Title: Anoctamin (ROHU_020332), Labeo rohita

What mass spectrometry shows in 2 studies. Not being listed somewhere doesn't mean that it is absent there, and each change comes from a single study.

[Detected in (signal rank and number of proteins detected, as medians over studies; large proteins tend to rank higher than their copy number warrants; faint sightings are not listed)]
- intestine [#320 of 2000 (1 study)]
- kidney (Labeo rohita with Edwardsiella tarda) [#190 of 660 (1 study)]
- kidney [#250 of 820 (1 study)]